== Gallus gallus MRPL17, 39S ribosomal protein L17, mitochondrial ==

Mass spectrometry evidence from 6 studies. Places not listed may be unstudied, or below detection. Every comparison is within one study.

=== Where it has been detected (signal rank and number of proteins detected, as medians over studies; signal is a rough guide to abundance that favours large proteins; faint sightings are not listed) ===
- chondrogenic micromass culture [#980 of 5900 (1 study)]
- liver [#1900 of 5300 (1 study)]
- DT40 cells [#2100 of 5100 (2 studies, 2000 to 2300)]
- brain [#3500 of 6300 (1 study)]

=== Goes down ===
- chondrogenic micromass cultures from chicken embryonic limb bud chondroprogenitor cells; day 15 vs day 1 of chondrogenic culture: 1.8x (n=3)
- chondrogenic micromass cultures from chicken embryonic limb bud chondroprogenitor cells; day 6 vs day 1 of chondrogenic culture: 4.1x (n=3)

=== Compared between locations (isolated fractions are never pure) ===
- Gallus gallus embryo cells; migrasomes (trypsin) vs cell body: 2.4x higher (n=2)